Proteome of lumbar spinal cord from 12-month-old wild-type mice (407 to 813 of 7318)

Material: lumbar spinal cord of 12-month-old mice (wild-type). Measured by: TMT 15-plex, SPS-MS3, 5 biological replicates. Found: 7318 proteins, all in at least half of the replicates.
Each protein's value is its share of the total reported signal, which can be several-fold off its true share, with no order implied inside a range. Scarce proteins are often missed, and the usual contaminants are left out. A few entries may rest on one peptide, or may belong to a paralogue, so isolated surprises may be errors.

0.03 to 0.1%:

| gene | protein name |
| --- | --- |
| Aak1 | AP2-associated protein kinase 1 |
| Abcb1a | ATP-dependent translocase ABCB1 |
| Acadl | Long-chain specific acyl-CoA dehydrogenase, mitochondrial |
| Acat2 | Acetyl-CoA acetyltransferase, cytosolic |
| Acly | ATP-citrate synthase |
| Acot13 | Acyl-coenzyme A thioesterase 13 |
| Acsl6 | Long-chain-fatty-acid--CoA ligase 6 |
| Actr1a | Alpha-centractin |
| Adam22 | Disintegrin and metalloproteinase domain-containing protein 22 |
| Add2 | Beta-adducin |
| Ahcy | Adenosylhomocysteinase |
| Ahsa1 | Activator of 90 kDa heat shock protein ATPase homolog 1 |
| Akr1a1 | Aldo-keto reductase family 1 member A1 |
| Ampd2 | AMP deaminase 2 |
| Amph | Amphiphysin |
| Ank2 | Ankyrin-2 |
| Ap2s1 | AP-2 complex subunit sigma |
| Aqp4 | Aquaporin-4 |
| Arf5 | ADP-ribosylation factor 5 |
| Arpc1a | Actin-related protein 2/3 complex subunit 1A |
| Atp5mf | ATP synthase F(0) complex subunit f, mitochondrial |
| Atp5mk | ATP synthase F(0) complex subunit k, mitochondrial |
| Atp6v1c1 | V-type proton ATPase subunit C 1 |
| Bcat1 | Branched-chain-amino-acid aminotransferase, cytosolic |
| Bsg | Basigin |
| Cap1 | Adenylyl cyclase-associated protein 1 |
| Capn2 | Calpain-2 catalytic subunit |
| Capza2 | F-actin-capping protein subunit alpha-2 |
| Cct3 | T-complex protein 1 subunit gamma |
| Cct5 | T-complex protein 1 subunit epsilon |
| Cct6a | T-complex protein 1 subunit zeta |
| Chchd3 | MICOS complex subunit Mic19 |
| Cox7b | Cytochrome c oxidase subunit 7B, mitochondrial |
| Cox7c | Cytochrome c oxidase subunit 7C, mitochondrial |
| Cryab | Alpha-crystallin B chain |
| Cyb5b | Cytochrome b5 type B |
| Cyb5r3 | NADH-cytochrome b5 reductase 3 |
| Dctn2 | Dynactin subunit 2 |
| Dnajc5 | DnaJ homolog subfamily C member 5 |
| Dpysl5 | Dihydropyrimidinase-related protein 5 |
| Drap1 | Dr1-associated corepressor |
| Dusp3 | Dual specificity protein phosphatase 3 |
| Efhd2 | EF-hand domain-containing protein D2 |
| Efr3b | Protein EFR3 homolog B |
| Eif4a2 | Eukaryotic initiation factor 4A-II |
| Eif5a | Eukaryotic translation initiation factor 5A-1 |
| Enpp6 | Glycerophosphocholine cholinephosphodiesterase ENPP6 |
| Etfb | Electron transfer flavoprotein subunit beta |
| Fkbp1a | Peptidyl-prolyl cis-trans isomerase FKBP1A |
| Flot1 | Flotillin-1 |
| Gap43 | Neuromodulin |
| Gpx4 | Phospholipid hydroperoxide glutathione peroxidase GPX4 |
| H1-0 | Histone H1.0 |
| Hnrnph2 | Heterogeneous nuclear ribonucleoprotein H2 |
| Hnrnpk | Heterogeneous nuclear ribonucleoprotein K |
| Hpcal1 | Hippocalcin-like protein 1 |
| Hprt1 | Hypoxanthine-guanine phosphoribosyltransferase |
| Hspb1 | Heat shock protein beta-1 |
| Idh1 | Isocitrate dehydrogenase [NADP] cytoplasmic |
| Impa1 | Inositol monophosphatase 1 |
| Kcna1 | Potassium voltage-gated channel subfamily A member 1 |
| Kcnab2 | Voltage-gated potassium channel subunit beta-2 |
| Kcnc3 | Voltage-gated potassium channel KCNC3 |
| Lama5 | Laminin subunit alpha-5 |
| Lmna | Prelamin-A/C |
| Lsamp | Limbic system-associated membrane protein |
| Macroh2a1 | Core histone macro-H2A.1 |
| Map1lc3a | Microtubule-associated protein 1 light chain 3 alpha |
| Map4 | Microtubule-associated protein 4 |
| Mapk1 | Mitogen-activated protein kinase 1 |
| Mt1 | Metallothionein-1 |
| Mtatp8 | ATP synthase F(0) complex subunit 8 |
| Myo1d | Unconventional myosin-Id |
| Myo6 | Unconventional myosin-VI |
| Napa | Alpha-soluble NSF attachment protein |
| Napg | Gamma-soluble NSF attachment protein |
| Ndufa2 | NADH dehydrogenase [ubiquinone] 1 alpha subcomplex subunit 2 |
| Ndufa6 | NADH dehydrogenase [ubiquinone] 1 alpha subcomplex subunit 6 |
| Ndufa8 | NADH dehydrogenase [ubiquinone] 1 alpha subcomplex subunit 8 |
| Ndufb10 | NADH dehydrogenase [ubiquinone] 1 beta subcomplex subunit 10 |
| Ndufb3 | NADH dehydrogenase [ubiquinone] 1 beta subcomplex subunit 3 |
| Ndufs2 | NADH dehydrogenase [ubiquinone] iron-sulfur protein 2, mitochondrial |
| Ndufs4 | NADH dehydrogenase [ubiquinone] iron-sulfur protein 4, mitochondrial |
| Ndufv1 | NADH dehydrogenase [ubiquinone] flavoprotein 1, mitochondrial |
| Necap1 | Adaptin ear-binding coat-associated protein 1 |
| Niban2 | Protein Niban 2 |
| Nipsnap2 | Protein NipSnap homolog 2 |
| Nudc | Nuclear migration protein nudC |
| Omg | Oligodendrocyte-myelin glycoprotein |
| Otub1 | Ubiquitin thioesterase OTUB1 |
| Oxct1 | Succinyl-CoA:3-ketoacid coenzyme A transferase 1, mitochondrial |
| P4hb | Protein disulfide-isomerase |
| Pafah1b1 | Platelet-activating factor acetylhydrolase IB subunit beta |
| Pc | Pyruvate carboxylase, mitochondrial |
| Pfn2 | Profilin-2 |
| Phyhipl | Phytanoyl-CoA hydroxylase-interacting protein-like |
| Pls3 | Plastin-3 |
| Pmp2 | Myelin P2 protein |
| Ppib | Peptidyl-prolyl cis-trans isomerase B |
| Ppp1cb | Serine/threonine-protein phosphatase PP1-beta catalytic subunit |
| Ppp2ca | Serine/threonine-protein phosphatase 2A catalytic subunit alpha isoform |
| Psip1 | PC4 and SFRS1-interacting protein |
| Psma7 | Proteasome subunit alpha type-7 |
| Psmb5 | Proteasome subunit beta type-5 |
| Psmb6 | Proteasome subunit beta type-6 |
| Ptges3 | Prostaglandin E synthase 3 |
| Pzp | Pregnancy zone protein |
| Rab2a | Ras-related protein Rab-2A |
| Rab39b | Ras-related protein Rab-39B |
| Rala | Ras-related protein Ral-A |
| Ran | GTP-binding nuclear protein Ran |
| Rap1gds1 | Rap1 GTPase-GDP dissociation stimulator 1 |
| Rcn2 | Reticulocalbin-2 |
| Rhob | Rho-related GTP-binding protein RhoB |
| Rpl13 | Large ribosomal subunit protein eL13 |
| Rpl8 | Large ribosomal subunit protein uL2 |
| Rps18 | Small ribosomal subunit protein uS13 |
| Rps20 | Small ribosomal subunit protein uS10 |
| Rps25 | Small ribosomal subunit protein eS25 |
| Rps3 | Small ribosomal subunit protein uS3 |
| Rps9 | Small ribosomal subunit protein uS4 |
| Sars1 | Serine--tRNA ligase, cytoplasmic |
| Sccpdh | Saccharopine dehydrogenase-like oxidoreductase |
| Scn1b | Sodium channel regulatory subunit beta-1 |
| Septin2 | Septin-2 |
| Septin5 | Septin-5 |
| Serpinb6 | Serpin B6 |
| Sfpq | Splicing factor, proline- and glutamine-rich |
| Sfxn5 | Sideroflexin-5 |
| Skp1 | S-phase kinase-associated protein 1 |
| Slc25a22 | Mitochondrial glutamate carrier 1 |
| Slc32a1 | Vesicular inhibitory amino acid transporter |
| Slc44a1 | Choline transporter-like protein 1 |
| St13 | Hsc70-interacting protein |
| Stx16 | Syntaxin-16 |
| Syn2 | Synapsin-2 |
| Tcp1 | T-complex protein 1 subunit alpha |
| Tomm70 | Mitochondrial import receptor subunit TOM70 |
| Tpm1 | Tropomyosin alpha-1 chain |
| Tpt1 | Translationally-controlled tumor protein |
| Ube2m | NEDD8-conjugating enzyme Ubc12 |
| Ube2v1 | Ubiquitin-conjugating enzyme E2 variant 1 |
| Ugp2 | UTP--glucose-1-phosphate uridylyltransferase |
| Uqcr10 | Cytochrome b-c1 complex subunit 9 |
| Usp5 | Ubiquitin carboxyl-terminal hydrolase 5 |
| Vat1 | Synaptic vesicle membrane protein VAT-1 homolog |

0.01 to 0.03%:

| gene name | description |
| --- | --- |
| Acan | Aggrecan core protein |
| Acsf2 | Medium-chain acyl-CoA ligase ACSF2, mitochondrial |
| Actr2 | Actin-related protein 2 |
| Actr3 | Actin-related protein 3 |
| Acyp1 | Acylphosphatase-1 |
| Adam23 | Disintegrin and metalloproteinase domain-containing protein 23 |
| Adk | Adenosine kinase |
| Adsl | Adenylosuccinate lyase |
| Ago2 | Protein argonaute-2 |
| Ahcyl2 | Putative adenosylhomocysteinase 3 |
| Ak3 | GTP:AMP phosphotransferase AK3, mitochondrial |
| Aldh1a1 | Aldehyde dehydrogenase 1A1 |
| Aldh1l1 | Cytosolic 10-formyltetrahydrofolate dehydrogenase |
| Aldh6a1 | Methylmalonate-semialdehyde/malonate-semialdehyde dehydrogenase [acylating], mitochondrial |
| Aldh7a1 | Alpha-aminoadipic semialdehyde dehydrogenase |
| Aldh9a1 | 4-trimethylaminobutyraldehyde dehydrogenase |
| Anln | Anillin |
| Anxa7 | Annexin A7 |
| Ap2a2 | AP-2 complex subunit alpha-2 |
| Apod | Apolipoprotein D |
| Apoe | Apolipoprotein E |
| Arpc2 | Actin-related protein 2/3 complex subunit 2 |
| Arpc4 | Actin-related protein 2/3 complex subunit 4 |
| Ass1 | Argininosuccinate synthase |
| Atp5me | ATP synthase F(0) complex subunit e, mitochondrial |
| Atp6v1d | V-type proton ATPase subunit D |
| Atp6v1h | V-type proton ATPase subunit H |
| Atp8a1 | Phospholipid-transporting ATPase IA |
| Bag6 | Large proline-rich protein BAG6 |
| Bcap31 | B-cell receptor-associated protein 31 |
| Bdh1 | D-beta-hydroxybutyrate dehydrogenase, mitochondrial |
| Becn1 | Beclin-1 |
| Blmh | Bleomycin hydrolase |
| Blvrb | Flavin reductase (NADPH) |
| Bpnt1 | 3'(2'),5'-bisphosphate nucleotidase 1 |
| Bsn | Protein bassoon |
| Ca14 | Carbonic anhydrase 14 |
| Cab39 | Calcium-binding protein 39 |
| Cadm3 | Cell adhesion molecule 3 |
| Calr | Calreticulin |
| Camk2b | Calcium/calmodulin-dependent protein kinase type II subunit beta |
| Capns1 | Calpain small subunit 1 |
| Capzb | F-actin-capping protein subunit beta |
| Caskin1 | Caskin-1 |
| Cct2 | T-complex protein 1 subunit beta |
| Cct7 | T-complex protein 1 subunit eta |
| Cd81 | CD81 antigen |
| Cd82 | CD82 antigen |
| Cd9 | CD9 antigen |
| Cds2 | Phosphatidate cytidylyltransferase 2 |
| Clic4 | Chloride intracellular channel protein 4 |
| Cltb | Clathrin light chain B |
| Cmpk1 | UMP-CMP kinase |
| Cntn2 | Contactin-2 |
| Cntnap1 | Contactin-associated protein 1 |
| Cntnap2 | Contactin-associated protein-like 2 |
| Col6a2 | Collagen alpha-2(VI) chain |
| Coro1c | Coronin-1C |
| Cox6c | Cytochrome c oxidase subunit 6C |
| Cox7a2 | Cytochrome c oxidase subunit 7A2, mitochondrial |
| Cpne6 | Copine-6 |
| Cracd | Capping protein-inhibiting regulator of actin dynamics |
| Crmp1 | Dihydropyrimidinase-related protein 1 |
| Ctsd | Cathepsin D |
| Cttn | Src substrate cortactin |
| Cul4b | Cullin-4B |
| Dars1 | Aspartate--tRNA ligase, cytoplasmic |
| Dcn | Decorin |
| Dctn1 | Dynactin subunit 1 |
| Ddah2 | Putative hydrolase DDAH2 |
| Ddx39b | Spliceosome RNA helicase Ddx39b |
| Ddx5 | Probable ATP-dependent RNA helicase DDX5 |
| Dnm1l | Dynamin-1-like protein |
| Dpysl4 | Dihydropyrimidinase-related protein 4 |
| Dst | Dystonin |
| Dstn | Destrin |
| Dusp15 | Dual specificity protein phosphatase 15 |
| Dync1li1 | Cytoplasmic dynein 1 light intermediate chain 1 |
| Emp2 | Epithelial membrane protein 2 |
| Endod1 | Endonuclease domain-containing 1 protein |
| Epb41l1 | Band 4.1-like protein 1 |
| Fabp3 | Fatty acid-binding protein, heart |
| Fah | Fumarylacetoacetase |
| Fam162a | Protein FAM162A |
| Fgf1 | Fibroblast growth factor 1 |
| Fhl1 | Four and a half LIM domains protein 1 |
| Fkbp3 | Peptidyl-prolyl cis-trans isomerase FKBP3 |
| Flii | Protein flightless-1 homolog |
| Flna | Filamin-A |
| G6pdx | Glucose-6-phosphate 1-dehydrogenase X |
| Gdap1 | Ganglioside-induced differentiation-associated protein 1 |
| Gk | Glycerol kinase |
| Glrx | Glutaredoxin-1 |
| Gls | Glutaminase kidney isoform, mitochondrial |
| Gmfb | Glia maturation factor beta |
| Gmps | GMP synthase [glutamine-hydrolyzing] |
| Gnai1 | Guanine nucleotide-binding protein G(i) subunit alpha-1 |
| Gpm6a | Neuronal membrane glycoprotein M6-a |
| Gprin1 | G protein-regulated inducer of neurite outgrowth 1 |
| Gstt1 | Glutathione S-transferase theta-1 |
| H2ax | Histone H2AX |
| H2az1 | Histone H2A.Z |
| Hagh | Hydroxyacylglutathione hydrolase, mitochondrial |
| Hcn2 | Potassium/sodium hyperpolarization-activated cyclic nucleotide-gated channel 2 |
| Hepacam | Hepatic and glial cell adhesion molecule |
| Hibadh | 3-hydroxyisobutyrate dehydrogenase, mitochondrial |
| Hmox2 | Heme oxygenase 2 |
| Hnrnpa0 | Heterogeneous nuclear ribonucleoprotein A0 |
| Hnrnpc | Heterogeneous nuclear ribonucleoproteins C1/C2 |
| Hspg2 | Basement membrane-specific heparan sulfate proteoglycan core protein |
| Hsph1 | Heat shock protein 105 kDa |
| Idh2 | Isocitrate dehydrogenase [NADP], mitochondrial |
| Itgav | Integrin alpha-V |
| Ivd | Isovaleryl-CoA dehydrogenase, mitochondrial |
| Kcnj10 | ATP-sensitive inward rectifier potassium channel 10 |
| Kif21a | Kinesin-like protein KIF21A |
| Kif5c | Kinesin heavy chain isoform 5C |
| Kpnb1 | Importin subunit beta-1 |
| Lama2 | Laminin subunit alpha-2 |
| Lamb2 | Laminin subunit beta-2 |
| Lancl1 | Glutathione S-transferase LANCL1 |
| Letm1 | Mitochondrial proton/calcium exchanger protein |
| Lmnb2 | Lamin-B2 |
| Lum | Lumican |
| Lxn | Latexin |
| Ly6h | Lymphocyte antigen 6H |
| Lypla2 | Acyl-protein thioesterase 2 |
| Maoa | Amine oxidase [flavin-containing] A |
| Map2k4 | Dual specificity mitogen-activated protein kinase kinase 4 |
| Map7d2 | MAP7 domain-containing protein 2 |
| Mapre2 | Microtubule-associated protein RP/EB family member 2 |
| Marcks | Myristoylated alanine-rich C-kinase substrate |
| Me1 | NADP-dependent malic enzyme |
| Mt2 | Metallothionein-2 |
| Mtap | S-methyl-5'-thioadenosine phosphorylase |
| Mtch2 | Mitochondrial carrier homolog 2 |
| Myo5a | Unconventional myosin-Va |
| Nap1l4 | Nucleosome assembly protein 1-like 4 |
| Nars1 | Asparagine--tRNA ligase, cytoplasmic |
| Naxe | NAD(P)H-hydrate epimerase |
| Ncan | Neurocan core protein |
| Ncl | Nucleolin |
| Ndufa13 | NADH dehydrogenase [ubiquinone] 1 alpha subcomplex subunit 13 |
| Ndufa5 | NADH dehydrogenase [ubiquinone] 1 alpha subcomplex subunit 5 |
| Ndufa7 | NADH dehydrogenase [ubiquinone] 1 alpha subcomplex subunit 7 |
| Ndufb11 | NADH dehydrogenase [ubiquinone] 1 beta subcomplex subunit 11, mitochondrial |
| Ndufb4 | NADH dehydrogenase [ubiquinone] 1 beta subcomplex subunit 4 |
| Ndufb6 | NADH dehydrogenase [ubiquinone] 1 beta subcomplex subunit 6 |
| Ndufb7 | NADH dehydrogenase [ubiquinone] 1 beta subcomplex subunit 7 |
| Ndufb9 | NADH dehydrogenase [ubiquinone] 1 beta subcomplex subunit 9 |
| Ndufc2 | NADH dehydrogenase [ubiquinone] 1 subunit C2 |
| Ndufv2 | NADH dehydrogenase [ubiquinone] flavoprotein 2, mitochondrial |
| Nebl | LIM zinc-binding domain-containing Nebulette |
| Nherf1 | Na(+)/H(+) exchange regulatory cofactor NHE-RF1 |
| Nid1 | Nidogen-1 |
| Npm1 | Nucleophosmin |
| Ola1 | Obg-like ATPase 1 |
| Opa1 | Dynamin-like GTPase OPA1, mitochondrial |
| Pa2g4 | Proliferation-associated protein 2G4 |
| Pabpc1 | Polyadenylate-binding protein 1 |
| Padi2 | Protein-arginine deiminase type-2 |
| Palm | Paralemmin-1 |
| Pcca | Propionyl-CoA carboxylase alpha chain, mitochondrial |
| Pccb | Propionyl-CoA carboxylase beta chain, mitochondrial |
| Pcp4 | Calmodulin regulator protein PCP4 |
| Pdcd6ip | Programmed cell death 6-interacting protein |
| Pdpr | Pyruvate dehydrogenase phosphatase regulatory subunit, mitochondrial |
| Pgp | Glycerol-3-phosphate phosphatase |
| Phf5a | PHD finger-like domain-containing protein 5A |
| Phpt1 | 14 kDa phosphohistidine phosphatase |
| Pik3r4 | Phosphoinositide 3-kinase regulatory subunit 4 |
| Pllp | Plasmolipin |
| Plpbp | Pyridoxal phosphate homeostasis protein |
| Ppa2 | Inorganic pyrophosphatase 2, mitochondrial |
| Ppid | Peptidyl-prolyl cis-trans isomerase D |
| Ppp1r7 | Protein phosphatase 1 regulatory subunit 7 |
| Ppp5c | Serine/threonine-protein phosphatase 5 |
| Prelp | Prolargin |
| Prepl | Prolyl endopeptidase-like |
| Prkar2a | cAMP-dependent protein kinase type II-alpha regulatory subunit |
| Prnp | Major prion protein |
| Prps1 | Ribose-phosphate pyrophosphokinase 1 |
| Prrt2 | Proline-rich transmembrane protein 2 |
| Psma3 | Proteasome subunit alpha type-3 |
| Psma4 | Proteasome subunit alpha type-4 |
| Psma5 | Proteasome subunit alpha type-5 |
| Psma6 | Proteasome subunit alpha type-6 |
| Psmb1 | Proteasome subunit beta type-1 |
| Psmb4 | Proteasome subunit beta type-4 |
| Ptms | Parathymosin |
| Ptprz1 | Receptor-type tyrosine-protein phosphatase zeta |
| Rab14 | Ras-related protein Rab-14 |
| Rab5b | Ras-related protein Rab-5B |
| Rab5c | Ras-related protein Rab-5C |
| Rab7a | Ras-related protein Rab-7a |
| Rad23b | UV excision repair protein RAD23 homolog B |
| Rap1a | Ras-related protein Rap-1A |
| Rnh1 | Ribonuclease inhibitor |
| Rpl10a | Large ribosomal subunit protein uL1 |
| Rpl12 | Large ribosomal subunit protein uL11 |
| Rpl14 | Large ribosomal subunit protein eL14 |
| Rpl19 | Large ribosomal subunit protein eL19 |
| Rpl23 | Large ribosomal subunit protein uL14 |
| Rpl24 | Large ribosomal subunit protein eL24 |
| Rpl32 | Large ribosomal subunit protein eL32 |
| Rpl35a | Large ribosomal subunit protein eL33 |
| Rpl4 | Large ribosomal subunit protein uL4 |
| Rpl6 | Large ribosomal subunit protein eL6 |
| Rpl9 | Large ribosomal subunit protein uL6 |
| Rpn1 | Dolichyl-diphosphooligosaccharide--protein glycosyltransferase subunit 1 |
| Rps14 | Small ribosomal subunit protein uS11 |
| Rps16 | Small ribosomal subunit protein uS9 |
| Rps19 | Small ribosomal subunit protein eS19 |
| Rps2 | Small ribosomal subunit protein uS5 |
| Rps21 | Small ribosomal subunit protein eS21 |
| Rps26 | Small ribosomal subunit protein eS26 |
| Rps28 | Small ribosomal subunit protein eS28 |
| Rps3a | Small ribosomal subunit protein eS1 |
| Rps4x | Small ribosomal subunit protein eS4 |
| Rps5 | Small ribosomal subunit protein uS7 |
| Rps6 | Small ribosomal subunit protein eS6 |
| Rps7 | Small ribosomal subunit protein eS7 |
| Sacm1l | Phosphatidylinositol-3-phosphatase SAC1 |
| Sacs | Sacsin |
| Sec31a | Protein transport protein Sec31A |
| Septin6 | Septin-6 |
| Serpina1d | Alpha-1-antitrypsin 1-4 |
| Sfxn3 | Sideroflexin-3 |
| Sh3glb2 | Endophilin-B2 |
| Slc25a18 | Mitochondrial glutamate carrier 2 |
| Slc2a3 | Solute carrier family 2, facilitated glucose transporter member 3 |
| Sri | Sorcin |
| Stk39 | STE20/SPS1-related proline-alanine-rich protein kinase |
| Stxbp6 | Syntaxin-binding protein 6 |
| Sv2c | Synaptic vesicle glycoprotein 2C |
| Syngr1 | Synaptogyrin-1 |
| Synj1 | Synaptojanin-1 |
| Syt3 | Synaptotagmin-3 |
| Tbca | Tubulin-specific chaperone A |
| Tbcb | Tubulin-folding cofactor B |
| Tceal5 | Transcription elongation factor A protein-like 5 |
| Tecr | Very-long-chain enoyl-CoA reductase |
| Tjp2 | Tight junction protein 2 |
| Tln2 | Talin-2 |
| Tmod2 | Tropomodulin-2 |
| Tmx2 | Thioredoxin-related transmembrane protein 2 |
| Tom1l2 | TOM1-like protein 2 |
| Tprg1l | Tumor protein p63-regulated gene 1-like protein |
| Trim2 | Tripartite motif-containing protein 2 |
| Tst | Thiosulfate sulfurtransferase |
| Ube2d2 | Ubiquitin-conjugating enzyme E2 D2 |
| Ube2v2 | Ubiquitin-conjugating enzyme E2 variant 2 |
| Usp14 | Ubiquitin carboxyl-terminal hydrolase 14 |
| Vamp7 | Vesicle-associated membrane protein 7 |
| Vcan | Versican core protein |
| Vcl | Vinculin |
| Vcpip1 | Deubiquitinating protein VCPIP1 |
| Vps13c | Intermembrane lipid transfer protein VPS13C |
| Vps35 | Vacuolar protein sorting-associated protein 35 |
| Wars1 | Tryptophan--tRNA ligase, cytoplasmic |
| Yars1 | Tyrosine--tRNA ligase, cytoplasmic |